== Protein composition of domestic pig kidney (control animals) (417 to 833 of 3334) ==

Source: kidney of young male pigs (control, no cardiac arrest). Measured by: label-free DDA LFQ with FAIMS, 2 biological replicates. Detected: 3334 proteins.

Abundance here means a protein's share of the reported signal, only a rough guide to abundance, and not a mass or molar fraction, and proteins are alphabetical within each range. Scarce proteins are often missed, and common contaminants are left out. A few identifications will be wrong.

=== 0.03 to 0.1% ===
  A0A287ATT2 (Ig-like domain-containing protein)
  AADAT (Aminoadipate aminotransferase) [F1RIZ5]
  AASS (Aminoadipate-semialdehyde synthase) [F1SLX5]
  ACAD10 (Acyl-CoA dehydrogenase family member 10) [F1RL48]
  ACAD11 (Acyl-CoA dehydrogenase family member 11) [F1SNT1]
  ACE2 (Angiotensin-converting enzyme) [K7GLM4]
  ACOT13 (Acyl-CoA thioesterase 13) [F1RUE0]
  ACSF2 (Acyl-CoA synthetase family member 2) [A0A5G2QGQ5]
  ACSF3 (Acyl-CoA synthetase family member 3) [A0A286ZYB0]
  ADD1 (Adducin 1) [F1S8P9]
  ADHFE1 (Alcohol dehydrogenase iron-containing protein 1) [F1RTZ1]
  AKR1B1 (Aldo-keto reductase family 1 member B1) [P80276]
  ALDH5A1 (Succinate-semialdehyde dehydrogenase) [A0A5G2QIN8]
  ALDH8A1 (Aldehyde dehydrogenase 8 family member A1) [A0A5G2RL67]
  AMN (Protein amnionless) [F1SAM7]
  ANXA1 (Annexin A1) [P19619]
  ANXA4 (Annexin A4) [P08132]
  ANXA6 (Annexin) [F1S0V3]
  AP1B1 (AP complex subunit beta) [A0A287B5G9]
  AP2M1 (AP-2 complex subunit mu) [A0A286ZPR1]
  ARHGAP1 (Rho GTPase activating protein 1) [A0A5G2QDJ1]
  ARPC1A (Actin-related protein 2/3 complex subunit) [F1REX9]
  ARPC2 (Arp2/3 complex 34 kDa subunit) [F1SS01]
  ASRGL1 (Asparaginase-like protein 1) [A0A5G2QQ19]
  ATP5MF (ATP synthase F(0) complex subunit f, mitochondrial) [Q95339]
  ATP5PD (ATP synthase subunit d, mitochondrial) [A0A287B4I0]
  ATP6V1B1 (Vacuolar proton pump subunit B) [F1SLE5]
  AUH (AU RNA binding methylglutaconyl-CoA hydratase) [F1RN10]
  BCAP31 (B-cell receptor-associated protein) [F1S2A8]
  BDH1 (3-hydroxybutyrate dehydrogenase 1) [F1SQX8]
  CALB1 (Calbindin) [B3VFB6]
  CAND1 (Cullin associated and neddylation dissociated 1) [F2Z5R6]
  CARHSP1 (Calcium regulated heat stable protein 1) [I3LCU9]
  CCDC22 (Coiled-coil domain-containing protein 22) [A0A5G2RD19]
  CCT7 (T-complex protein 1 subunit eta) [D0G0C9]
  CDC42 (Cell division control protein 42 homolog) [Q007T2]
  CHDH (Choline dehydrogenase) [A0A286ZM06]
  CMBL (Carboxymethylenebutenolidase homolog) [A0A287A6V9]
  CMPK1 (UMP-CMP kinase) [Q29561]
  COL18A1 (Collagen type XVIII alpha 1 chain) [A0A286ZIL9]
  COPA (Coatomer subunit alpha) [F1RJX8]
  COPB1 (Coatomer subunit beta) [D2SW95]
  COPB2 (Coatomer subunit beta) [F1SL54]
  COX5B (Cytochrome c oxidase subunit 5B, mitochondrial) [Q5S3G4]
  CPT2 (Carnitine palmitoyltransferase 2) [F1S764]
  CTSC (Cathepsin C) [F1STR1]
  CTTN (Cortactin) [A0A287BKR0]
  CYB5R3 (NADH-cytochrome b5 reductase 3) [P83686]
  CYP2C42 (Cytochrome P450 2C42) [A0A5G2R5M3]
  DARS1 (Aspartate--tRNA ligase, cytoplasmic) [A0A286ZYS2]
  DDB1 (DNA damage-binding protein 1) [F1RIE2]
  DDX39B (Spliceosome RNA helicase DDX39B) [Q29024]
  DES (Desmin) [P02540]
  DHDH (Trans-1,2-dihydrobenzene-1,2-diol dehydrogenase) [Q9TV69]
  DHRS4 (Dehydrogenase/reductase SDR family member 4) [Q8WNV7]
  EEF1G (Elongation factor 1-gamma) [Q29387]
  EHD1 (EH domain containing 1) [A0A5G2RHH2]
  EHD4 (EH domain containing 4) [I3LDA5]
  EIF5A (Eukaryotic translation initiation factor 5A) [A0A286ZUV8]
  FABP5 (Fatty acid binding protein 5) [F6PVY0]
  FAM151A (Family with sequence similarity 151 member A) [A0A287B7Q4]
  FGA (Fibrinogen alpha chain) [F1RX36]
  FKBP4 (Peptidylprolyl isomerase) [A0A5G2QVN7]
  FTL (Ferritin) [F1RIP3]
  GMPR2 (GMP reductase) [F1SGN8]
  GSR (Glutathione-disulfide reductase) [A0A5G2QCI4]
  HAO1 (Hydroxyacid oxidase 1) [I3LVF1]
  HBA (Hemoglobin subunit alpha) [P01965]
  HDGF (Heparin binding growth factor) [F1RHJ2]
  HIBADH (3-hydroxyisobutyrate dehydrogenase, mitochondrial) [A0A5G2QR28]
  HK1 (Hexokinase) [A0A287A1G6]
  HNRNPA1 (Helix-destabilizing protein) [A0A5G2QCR1]
  HNRNPA3 (Heterogeneous nuclear ribonucleoprotein A3 isoform a) [F2Z5B4]
  HNRNPC (RRM domain-containing protein) [A0A287AJY0]
  HNRNPD (Heterogeneous nuclear ribonucleoprotein D) [A0A480M1B4]
  HP1BP3 (Heterochromatin protein 1-binding protein 3) [F1SU06]
  HPD (4-hydroxyphenylpyruvate dioxygenase) [Q02110]
  HSPB1 (Heat shock protein beta-1) [Q5S1U1]
  ILF3 (Interleukin enhancer binding factor 3) [K7GL83]
  KHK (Ketohexokinase) [I3LVE1]
  KPNB1 (Importin subunit beta-1) [F1RWJ5]
  KRT18 (Keratin 18) [A0A5G2RBD3]
  KRT7 (Keratin 7) [A0A287AG48]
  LDHA (L-lactate dehydrogenase A chain) [P00339]
  LETM1 (Leucine zipper-EF-hand-containing transmembrane protein 1) [K7GSE0]
  LOC100158003 (Tubulin alpha chain) [F1SR80]
  LOC106504545 (SERPIN domain-containing protein) [F1SCC9]
  LOC110255172 (Uncharacterized protein) [A0A287A758]
  LRPAP1 (Alpha-2-macroglobulin receptor-associated protein) [F1S8M9]
  MVP (Major vault protein) [I3LQ79]
  MYO1C (Myosin IC) [I3LIL4]
  NAALADL1 (N-acetylated alpha-linked acidic dipeptidase like 1) [F1RQT1]
  NDUFA10 (NADH dehydrogenase [ubiquinone] 1 alpha subcomplex subunit 10, mitochondrial) [F1SIS9]
  NDUFV1 (NADH dehydrogenase [ubiquinone] flavoprotein 1, mitochondrial) [F1RVN1]
  NUMA1 (Nuclear mitotic apparatus protein 1) [F1SUX4]
  PCBP1 (Uncharacterized protein) [I3LEC2]
  PDIA6 (Protein disulfide-isomerase A6) [A0A5G2RA90]
  PFN1 (P02584 SWISS-PROT:P02584 (Bos taurus) Profilin-1) [A0A5G2REX6]
  PICALM (Phosphatidylinositol binding clathrin assembly protein) [F1STS9]
  PPP2R1A (Serine/threonine-protein phosphatase 2A 65 kDa regulatory subunit A alpha isoform) [P54612]
  PRDX5 (Peroxiredoxin-5) [A0A5G2R9D6]
  PRKCZ (Protein kinase C) [I3LU84]
  PSMA1 (Proteasome subunit alpha type) [F2Z5L7]
  QPRT (Nicotinate-nucleotide pyrophosphorylase [carboxylating]) [I3LK75]
  RAB14 (Ras-related protein Rab-14) [Q52NJ6]
  RAP1A (RAP1A, member of RAS oncogene family) [F2Z5K3]
  RBMX (RNA-binding motif protein, X chromosome isoform 1) [K7GRX3]
  RHOA (Ras homolog family member A) [I3LVS7]
  RNH1 (Ribonuclease inhibitor) [P10775]
  RPL27 (Large ribosomal subunit protein eL27) [A1XQU5]
  RPL3 (Large ribosomal subunit protein uL3) [Q29293]
  RPL7 (Ribosomal protein L7) [A0A287A8T0]
  RPN2 (Dolichyl-diphosphooligosaccharide--protein glycosyltransferase subunit 2) [Q9GL01]
  RPS11 (40S ribosomal protein S11) [F2Z4Y8]
  RPS15A (40S ribosomal protein S15a) [A0A287A014]
  RPS2 (40S ribosomal protein S2) [I3LJ87]
  RPS25 (40S ribosomal protein S25) [F2Z5G8]
  RPS7 (40S ribosomal protein S7) [I3L5B2]
  RPS9 (Small ribosomal subunit protein uS4) [Q29197]
  RTCB (RNA-splicing ligase RtcB homolog) [Q19PY3]
  RTN4 (Reticulon) [A0A287B5Q4]
  SCLY (Selenocysteine lyase) [A0A5G2RGN2]
  SEC31A (SEC31 homolog A, COPII coat complex component) [A0A287AJF0]
  SLC22A8 (Organic anion transporter 3) [Q70BM6]
  SLC25A22 (Mitochondrial glutamate carrier 1 isoform X1) [F1RYY8]
  SLC3A1 (Solute carrier family 3 member 1) [F1S5K2]
  SLC5A12 (Solute carrier family 5 member 12) [F1SFZ7]
  SND1 (Staphylococcal nuclease domain-containing protein) [F1SML4]
  SOD2 (Superoxide dismutase [Mn], mitochondrial) [P28768]
  SUCLG1 (Succinate--CoA ligase [ADP/GDP-forming] subunit alpha, mitochondrial) [O19069]
  SUGCT (Uncharacterized protein) [A0A5G2R488]
  SUOX (Sulfite oxidase) [F1SPH2]
  TCP1 (CCT-alpha) [A0A287AJY2]
  TGM2 (Transglutaminase 2) [F1SDX6]
  TIMM44 (Translocase of inner mitochondrial membrane 44) [F1SA66]
  TRAP1 (TNF receptor associated protein 1) [A0A5G2QSC2]
  TREH (Trehalase) [I3LIR5]
  TUBA4A (Tubulin alpha chain) [F2Z5S8]
  TUBB (Tubulin beta chain) [Q767L7]
  TWF1 (Twinfilin actin binding protein 1) [F1SGZ8]
  UBA52/UBC (Ubiquitin-ribosomal protein eL40 fusion protein) [P63053]
  UGP2 (UTP--glucose-1-phosphate uridylyltransferase) [P79303]
  USP5 (Ubiquitin carboxyl-terminal hydrolase) [A0A5G2R3H5]
  VWA8 (von Willebrand factor A domain containing 8) [I3LJL2]
  YES1 (Tyrosine-protein kinase) [A0A287BQX1]

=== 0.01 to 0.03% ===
  A0A5G2QXT5 (Ig-like domain-containing protein)
  ACAD9 (Acyl-CoA dehydrogenase family member 9) [I3LUR5]
  ACAT1 (Acetyl-CoA acetyltransferase 1) [I3LP02]
  ACLY (ATP-citrate synthase) [F1S0N2]
  ACOX2 (Acyl-coenzyme A oxidase) [F1SGH9]
  ACTR2 (Actin related protein 2) [A0A5G2RE71]
  ADD3 (Adducin 3) [A0A287AQ41]
  ADSL (Adenylosuccinate lyase) [F6QAM9]
  AHSA1 (Activator of HSP90 ATPase activity 1) [F1SE06]
  AK4 (Adenylate kinase 4, mitochondrial) [B1NI70]
  AKR1E2 (1,5-anhydro-D-fructose reductase) [P82125]
  ALAD (Delta-aminolevulinic acid dehydratase) [A0A287BGW4]
  ALDH3A2 (Aldehyde dehydrogenase 3 family member A2) [A0A287B9G0]
  ANXA13 (Annexin) [A0A287A080]
  ANXA7 (Annexin) [F1SU59]
  AP1G1 (AP-1 complex subunit gamma) [A0A5K1VTT2]
  AP1M1 (AP-1 complex subunit mu-1) [A0A287AHA6]
  AP2A1 (AP-2 complex subunit alpha) [I3LK24]
  AP3B1 (AP-3 complex subunit beta) [F1S2G1]
  AP3D1 (AP-3 complex subunit delta) [A0A5G2R8H5]
  APOA1 (Apolipoprotein A-I) [P18648]
  APOE (Apolipoprotein E) [P18650]
  APPL1 (Adaptor protein phosphotyrosine interaction PH domain and leucine zipper containing 1) [B5LX40]
  APRT (Adenine phosphoribosyltransferase) [F1S6K5]
  AQP1 (Aquaporin-1) [Q6PQZ1]
  ARCN1 (Coatomer subunit delta) [I3LBY0]
  ARF4 (ADP ribosylation factor 4) [A0A5G2R3T3]
  ARHGDIA (Rho GDP dissociation inhibitor alpha) [E7EI20]
  ARPC4 (Actin-related protein 2/3 complex subunit 4) [B5APU9]
  ARSL (Sulfatase domain-containing protein) [A0A5G2RLN9]
  ARVCF (ARVCF delta catenin family member) [F1RHN2]
  ATIC (AICAR transformylase/inosine monophosphate cyclohydrolase) [B3VMR0]
  ATP2A2 (Sarcoplasmic/endoplasmic reticulum calcium ATPase 2) [P11607]
  ATP5MG (ATP synthase subunit) [A0A287A725]
  ATP6V0A1 (V-type proton ATPase subunit a) [A0A287BC33]
  ATP6V0C (V-type proton ATPase proteolipid subunit) [A0A5G2QWF0]
  ATP6V0D1 (V-type proton ATPase subunit) [A0A5G2QDQ1]
  BLMH (Bleomycin hydrolase) [F1RN71]
  BLVRA (Biliverdin reductase A) [F1SSF5]
  BSG (Basigin) [A0A5G2RDX9]
  CACYBP (Calcyclin-binding protein) [F1S710]
  CALD1 (Caldesmon 1) [A0A287AXR7]
  CAPN2 (Calpain-2 catalytic subunit) [P43367]
  CAPZA1 (F-actin-capping protein subunit alpha) [A0A5K1UD05]
  CASK (Uncharacterized protein) [K7GSB2]
  CAV2 (Caveolin-2) [Q2QLE2]
  CDH2 (Cadherin-2) [F1SAM3]
  CHCHD3 (MICOS complex subunit MIC19 isoform 2) [F1SNF6]
  CISD1 (ZnF_CDGSH domain-containing protein) [A0A5G2QG10]
  CLINT1 (Clathrin interactor 1) [A0A287AP85]
  COASY (Bifunctional coenzyme A synthase) [Q8MIR4]
  COL14A1 (Collagen type XIV alpha 1 chain) [F1S285]
  COL15A1 (Collagen type XV alpha 1 chain) [A0A287AFT5]
  COL6A5 (Collagen type VI alpha 5 chain) [A0A287BK35]
  COPG1 (Coatomer subunit gamma) [F1SPF9]
  COX6C (Cytochrome c oxidase subunit 6C) [A1XQT2]
  CPOX (Coproporphyrinogen oxidase) [A0A5G2QTZ2]
  CPT1A (Carnitine O-palmitoyltransferase) [F1RY67]
  CTNND1 (Catenin delta 1) [F1SJY6]
  CTRC (Uncharacterized protein) [F1SUW3]
  CTSB (Cathepsin B) [A1E295]
  CYB5R1 (Cytochrome-b5 reductase) [A0A286ZXF1]
  CYC1 (Cytochrome c1) [A0A287AZF9]
  DDO (D-aspartate oxidase) [A3KCL7]
  DDOST (Dolichyl-diphosphooligosaccharide--protein glycosyltransferase 48 kDa subunit) [Q29381]
  DDX17 (Uncharacterized protein) [A0A286ZLI8]
  DDX3X (RNA helicase) [A0A5G2R8C2]
  DHRS7 (Dehydrogenase/reductase 7) [F1SSI2]
  DHRS7B (Dehydrogenase/reductase 7B) [A0A287A1V9]
  DHTKD1 (Oxoglutarate dehydrogenase (succinyl-transferring)) [A0A287B5I8]
  DNAJC13 (J domain-containing protein) [A0A5G2QLH8]
  DNM2 (Dynamin GTPase) [A0A287A7R6]
  DNPEP (Aspartyl aminopeptidase) [F1SR76]
  DPP7 (Dipeptidyl peptidase 7) [A0A5G2QK18]
  DPYSL2 (Dihydropyrimidinase-related protein 2) [F1RJT3]
  ECHDC1 (Ethylmalonyl-CoA decarboxylase 1) [F1S2X3]
  ECHDC3 (Enoyl-CoA hydratase domain containing 3) [F1RUP0]
  EHD3 (EH domain containing 3) [A0A287B1T2]
  EIF2S2 (Eukaryotic translation initiation factor 2 subunit beta) [F1S4Y8]
  EIF3A (Eukaryotic translation initiation factor 3 subunit A) [F1S4P6]
  EIF3E (Eukaryotic translation initiation factor 3 subunit E) [F1S1G0]
  ELAVL1 (ELAV-like protein) [D3K5N7]
  EPRS1 (Bifunctional glutamate/proline--tRNA ligase) [F1S9K5]
  EPS8L2 (EPS8 like 2) [A0A5G2R9L8]
  ERP44 (Endoplasmic reticulum protein 44) [A0A287B4Y1]
  ESD (S-formylglutathione hydrolase) [Q9GJT2]
  FARSA (Phenylalanine--tRNA ligase) [F1SD97]
  FARSB (Phenylalanyl-tRNA synthetase beta subunit) [I3LUM8]
  FGG (Fibrinogen gamma chain) [A0A5G2QUU1]
  FKBP5 (Peptidylprolyl isomerase) [A0A287AQB9]
  FMO3 (Dimethylaniline monooxygenase) [I3LS94]
  FMO5 (Flavin-containing monooxygenase) [F1SDB7]
  FOLH1 (Glutamate carboxypeptidase 2) [O77564]
  FTH1 (Ferritin heavy chain) [P19130]
  GALK1 (Galactokinase) [F1RVY7]
  GET3 [A0A287AIE6]
  GGH (Folate gamma-glutamyl hydrolase) [A0A286ZMB2]
  GGT1 (Glutathione hydrolase 1 proenzyme) [P20735]
  GLO1 (Lactoylglutathione lyase) [I3LDM7]
  GNA11 (Guanine nucleotide-binding protein subunit alpha-11) [Q2XSV9]
  GNAS (Guanine nucleotide-binding protein G(s) subunit alpha) [P29797]
  GNB1 (G protein subunit beta 1) [A0A287AW90]
  GNS (N-acetylglucosamine-6-sulfatase) [A0A287A524]
  GPD1L (Glycerol-3-phosphate dehydrogenase) [I3LLU0]
  GPHN (Gephyrin) [A0A5G2QZ15]
  GPX4 (Phospholipid hydroperoxide glutathione peroxidase) [P36968]
  GSN (Gelsolin) [P20305]
  GSS (Glutathione synthetase) [F1S4X9]
  GSTA1 (Glutathione S-transferase alpha M14) [P51781]
  GSTP1 (Glutathione S-transferase P) [P80031]
  H2BC11 (Histone H2B) [A0A287BID4]
  HABP2 (Uncharacterized protein) [F1S5J5]
  HAGH (Hydroxyacylglutathione hydrolase) [A0A287AZ17]
  HIBCH (3-hydroxyisobutyryl-CoA hydrolase, mitochondrial) [A0A5G2QUD2]
  HMGB1 (High mobility group protein B1) [P12682]
  HNRNPF (Heterogeneous nuclear ribonucleoprotein F) [F1RG16]
  HNRNPL (Uncharacterized protein) [A0A287AJX7]
  HNRNPR (Heterogeneous nuclear ribonucleoprotein R) [M3V815]
  HNRNPUL2 (Heterogeneous nuclear ribonucleoprotein U like 2) [I3LUR1]
  HSD11B2 (Hydroxysteroid 11-beta dehydrogenase 2) [Q8MKG1]
  HSD17B12 (Hydroxysteroid 17-beta dehydrogenase 12) [I3LJY8]
  HSPA4 (Heat shock 70 kDa protein 4) [A0A287B6J6]
  HYOU1 (Hypoxia up-regulated 1) [A0A287BGS6]
  IARS2 (Isoleucyl-tRNA synthetase) [A0A480QG80]
  ILF2 (Interleukin enhancer-binding factor 2) [K7GS49]
  ILK (59 kDa serine/threonine-protein kinase) [A0A287A8C3]
  ITGA6 (Integrin subunit alpha 6) [K7GT68]
  JOSD2 (Aspartate dehydrogenase domain-containing protein) [F1RH21]
  KIF5B (Kinesin-like protein) [F1RWC5]
  KTN1 (Kinectin 1) [A0A287BSL5]
  L3MBTL1 (Uncharacterized protein) [A0A288CFV0]
  LACTB (Lactamase beta) [F1S089]
  LACTB2 (Beta-lactamase-like protein 2) [F1RU12]
  LAMP1 (Lysosomal associated membrane protein 1) [F1RN44]
  LASP1 (LIM and SH3 domain protein 1) [M3VJZ7]
  LIPA (Lipase A, lysosomal acid type) [A0A287AN93]
  LMAN2 (Lectin, mannose binding 2) [F1S3D5]
  LMNB2 (Lamin B2) [A0A287ADV8]
  LOC100157017 (Glyoxylate reductase/hydroxypyruvate reductase) [A0A287A5X0]
  LOC100522401 (CAP-ZIP_m domain-containing protein) [A0A5G2QJ50]
  LRBA (LPS responsive beige-like anchor protein) [A0A287BIY7]
  MAPK1 (Mitogen-activated protein kinase) [A0A286ZPF5]
  MATR3 (Uncharacterized protein) [A0A286ZLA4]
  MCCC1 (Methylcrotonoyl-CoA carboxylase 1) [A0A5G2QNW6]
  MCCC2 (3-methylcrotonyl-CoA carboxylase 2) [A0A287B773]
  MIOX (Inositol oxygenase) [Q8WN98]
  MMUT (Methylmalonyl-CoA mutase, mitochondrial) [Q8MI68]
  MPC2 (Mitochondrial pyruvate carrier) [F1RPU8]
  MPP1 (55 kDa erythrocyte membrane protein) [K7GP41]
  MYBBP1A (MYB binding protein 1a) [A0A287BBE4]
  MYH14 (Myosin heavy chain 14) [I3LV99]
  MYH4/MYH1 (Myosin-4) [Q9TV62]
  MYL12A (Myosin regulatory light chain 12B) [F1SM78]
  MYL6 (Myosin light polypeptide 6) [P60662]
  MYO7B (Uncharacterized protein) [A0A5G2R5Y8]
  NAAA (Ceramidase) [A0A287B2W5]
  NAMPT (Nicotinamide phosphoribosyltransferase) [Q52I78]
  NAT8 (N-acetyltransferase domain-containing protein) [A0A287A7R1]
  NDUFB10 (Complex I-PDSW) [I3LDC3]
  NDUFS2 (Complex I-49kD) [A0A5G2R3N7]
  NDUFS3 (Complex I-30kD) [A0A286ZNN4]
  NDUFS7 (Complex I-20kD) [A0A5G2QT22]
  NIBAN2 (Niban apoptosis regulator 2) [A0A287BEJ3]
  NIPSNAP1 (NIPSNAP domain-containing protein) [A0A287AGE2]
  NIPSNAP2 (NIPSNAP domain-containing protein) [A0A287ABB8]
  NLRP12L (NACHT domain-containing protein) [F1RXI8]
  NME3 (Nucleoside diphosphate kinase) [F1RG17]
  NONO (Non-POU domain containing octamer binding) [A0A287BEN9]
  NQO2 (N-ribosyldihydronicotinamide:quinone reductase 2) [A0A287AQM9]
  NUDT3 (S10_plectin domain-containing protein) [A0A5G2QEC7]
  OAT (Ornithine--oxo-acid aminotransferase) [F1SDP3]
  OLA1 (Obg-like ATPase 1) [A0A5G2RHM3]
  OPA1 (Dynamin-like 120 kDa protein, mitochondrial) [A0A287AAF5]
  PA2G4 (Peptidase_M24 domain-containing protein) [F1SPH1]
  PABPC1 (Polyadenylate-binding protein) [F2Z557]
  PACSIN2 (Protein kinase C and casein kinase substrate in neurons 2) [A0A480MPL1]
  PARVA (Parvin alpha) [A0A287B7K9]
  PFKL (ATP-dependent 6-phosphofructokinase) [A0A286ZZL7]
  PLS3 (Plastin 3) [K7GQS5]
  PM20D1 (M20_dimer domain-containing protein) [A0A5G2QYA9]
  PMPCA (Alpha-MPP) [A0A286ZRT5]
  PPID (Peptidylprolyl isomerase D) [F1RTY6]
  PPP1R7 (Uncharacterized protein) [A0A5G2QZP5]
  PRDX4 (Peroxiredoxin-4) [F1SQ01]
  PRKCSH (Glucosidase 2 subunit beta) [F1S596]
  PRORP (Proteasome subunit alpha type) [F2Z5N0]
  PRPS1 (Pribosyltran_N domain-containing protein) [A0A5G2QV35]
  PRXL2A (Peroxiredoxin-like 2 activated in M-CSF stimulated monocytes) [A0A287ACV7]
  PSMA2 (Proteasome subunit alpha type) [I3LAB6]
  PSMA3 (Proteasome subunit alpha type) [A0A5G2R2Y1]
  PSMA4 (Proteasome subunit alpha type) [A0A5G2QL81]
  PSMA5 (Proteasome subunit alpha type-5) [F2Z5K2]
  PSMA7 (Proteasome subunit alpha type) [A0A287AT18]
  PSMB1 (Proteasome subunit beta) [A0A287BPP9]
  PSMB4 (Proteasome subunit beta type-4) [Q29384]
  PSMC2 (26S proteasome AAA-ATPase subunit RPT1) [F1SB53]
  PSMC3 (AAA domain-containing protein) [A0A5G2Q9I2]
  PSMD2 (26S proteasome non-ATPase regulatory subunit 2) [A0A286ZLH1]
  PYGL (Alpha-1,4 glucan phosphorylase) [A0A5G2RC42]
  RAB10 (RAB10, member RAS oncogene family) [A0A5G2RJU1]
  RAB2A (RAB2A, member RAS oncogene family) [A0A480X841]
  RAB6A (Uncharacterized protein) [A0A5G2QQ57]
  RACK1 (Small ribosomal subunit protein RACK1) [P63246]
  RALA (Small monomeric GTPase) [I3LAJ6]
  RGN (Regucalcin) [Q06AA3]
  RPL10A (Large ribosomal subunit protein uL1) [P53027]
  RPL17-C18orf32 (60S ribosomal protein L17) [A0A287B386]
  RPL23A (Ribosomal protein L23a) [A0A286ZL51]
  RPL35A (60S ribosomal protein L35a) [A0A287BLX7]
  RPL4 (60S ribosomal protein L4) [A0A5G2R2A7]
  RPL5 (60S ribosomal protein L5) [A0A287ASD0]
  RPL6 (Large ribosomal subunit protein eL6) [Q2YGT9]
  RPL7A (60S ribosomal protein L7a) [A0A287BM53]
  RPL8 (60S ribosomal protein L8) [A0A5K1VDT5]
  RPLP0 (Large ribosomal subunit protein uL10) [Q29214]
  RPS13 (Small ribosomal subunit protein uS15) [P62279]
  RPS19 (Small ribosomal subunit protein eS19) [Q29308]
  RPS20 (Small ribosomal subunit protein uS10) [A1XQU9]
  SAMM50 (SAMM50 sorting and assembly machinery component) [A0A5G2R4T0]
  SAT2 (Thialysine N-epsilon-acetyltransferase) [Q7PCJ9]
  SCIN (Adseverin) [A0A287AE16]
  SCRN2 (Secernin 2) [A0A287BJ40]
  SEC22B (Uncharacterized protein) [A0A287A4A5]
  SEC23A (Protein transport protein SEC23) [F1SHL3]
  SEPTIN11 (Septin) [F1RYS5]
  SEPTIN7 (Septin) [A0A5G2Q8A9]
  SERPINB6 (Serpin family B member 6) [I3LCP8]
  SF3B1 (Splicing factor 3B subunit 1 isoform 1) [A0A286ZHW0]
  SFXN1 (Sideroflexin-1) [A5A761]
  SFXN2 (Sideroflexin 2) [F1S852]
  SHMT1 (Serine hydroxymethyltransferase) [A0A286ZN35]
  SLC12A1 (Solute carrier family 12 member 1) [A0A287BI72]
  SLC15A2 (Solute carrier family 15 member 2) [A0A287BMQ3]
  SLC25A21 (Solute carrier family 25 member 21) [A0A287BCR8]
  SLC25A4 (ADP/ATP translocase) [A0A286ZIE8]
  SLC25A5 (ADP/ATP translocase) [F2Z565]
  SLC5A2 (Solute carrier family 5 member 2) [I3LKT6]
  SMPDL3A (Acid sphingomyelinase-like phosphodiesterase) [F1S2T7]
  SNRNP200 (Protogenin isoform X1) [K9J4V0]
  SNX12 (Sorting nexin 12) [A0A286ZKH8]
  SPR (Sepiapterin reductase) [A0A286ZKH3]
  SRSF1 (Serine/arginine-rich splicing factor 1) [Q3YLA6]
  SRSF2 (Serine/arginine-rich splicing factor 2) [Q06A98]
  SSB (Lupus La protein) [F1S1V1]
  STAT1 (Signal transducer and activator of transcription) [G9BFU0]
  STXBP2 (Syntaxin-binding protein 2) [A0A5G2QA44]
  TGFBI (Transforming growth factor-beta-induced protein ig-h3) [O11780]
  THBS1 (Thrombospondin 1) [F1SS26]
  THRAP3 (Thyroid hormone receptor associated protein 3) [F1SV47]
  TJP1 (Tight junction protein 1) [F1SNQ1]
  TLN2 (Uncharacterized protein) [A0A287B272]
  TMED10 (Transmembrane emp24 domain-containing protein 10) [A0A286ZV95]
  TMEM43 (Transmembrane protein 43) [A0A5G2QRI0]
  TMEM91 (2-oxoisovalerate dehydrogenase subunit alpha) [F1RHA0]
  TMLHE (Epsilon-trimethyllysine 2-oxoglutarate dioxygenase) [F1RZS1]
  TNS1 (Uncharacterized protein) [A0A5G2R986]
  TPM2 (Tropomyosin 2) [A0A287AD38]
  TPMT (Thiopurine S-methyltransferase) [F1RUH7]
  TPP1 (Tripeptidyl aminopeptidase) [I3L812]
  TPR (Nucleoprotein TPR) [F1S300]
  TXNRD1 (Thioredoxin-disulfide reductase) [A0A5G2RAB5]
  UGT2B31 (UDP-glucuronosyltransferase) [A0A287B3K2]
  UMOD (Uromodulin) [F1RPA9]
  VAT1 (Synaptic vesicle membrane protein VAT-1 homolog) [I3L9V2]
  VNN1 (Pantetheinase) [Q9BDJ5]
  VPS26A (VPS26, retromer complex component A) [A0A5G2R839]
  VPS29 (Vacuolar protein sorting-associated protein 29) [A0A5G2QIE0]
  WASHC5 (WASH complex subunit 5) [F1RRR5]
  XPO1 (Exportin 1) [I3LLS7]
  XYLB (Xylulose kinase) [F1RRB3]
  YWHAH (Tyrosine 3-monooxygenase/tryptophan 5-monooxygenase activation protein eta) [F2Z4Y1]
  ZADH2 (Prostaglandin reductase 3 isoform 1) [A0A287A6F5]